**BABAM1 Uncharacterized protein in Equus caballus [ENSECAP00000014740]**

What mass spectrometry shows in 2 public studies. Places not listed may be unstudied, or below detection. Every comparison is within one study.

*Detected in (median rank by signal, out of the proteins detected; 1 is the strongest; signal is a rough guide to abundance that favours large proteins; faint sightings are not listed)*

* superficial digital flexor tendon  rank 2500 of 4600 (1 study)
* deep digital flexor tendon  rank 2600 of 3900 (1 study)
* right atrium  rank 2900 of 4800 (1 study)
* right ventricle  rank 3000 of 4600 (1 study)
* left atrium  rank 3000 of 4500 (1 study)